# Felis catus Filamin B (FLNB)

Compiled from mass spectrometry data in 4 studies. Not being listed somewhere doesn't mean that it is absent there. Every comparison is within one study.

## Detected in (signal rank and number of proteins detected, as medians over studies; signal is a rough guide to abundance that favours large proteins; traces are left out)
• renal medulla | no. 13 of 2400 (1 study)
• renal cortex | no. 14 of 2600 (1 study)
• oocytes | no. 910 of 3200 (1 study)
• skeletal muscle | no. 910 of 2100 (1 study)
• blood serum | no. 1000 of 1600 (1 study)
• connective tissue | no. 1200 of 1800 (1 study)